**Oryza sativa Os12g0183300 (3'(2'),5'-bisphosphate nucleotidase) [Q2QWT4]**

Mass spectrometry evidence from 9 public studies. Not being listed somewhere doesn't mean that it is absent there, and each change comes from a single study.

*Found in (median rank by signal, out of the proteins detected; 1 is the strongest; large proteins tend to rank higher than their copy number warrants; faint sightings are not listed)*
  leaf  #410 of 6200 (5 studies, 220 to 2200)
  leaf (Oryza sativa with Magnaporthe oryzae)  #410 of 2300 (1 study)
  seed  #740 of 6000 (1 study)
  shoot  #810 of 4300 (1 study)
  cultured cells  #570 of 1900 (1 study)
  shoot (Oryza sativa with Rhizoctonia solani)  #880 of 4300 (1 study)
  seedling  #880 of 4200 (1 study)
  anther  #960 of 2000 (1 study)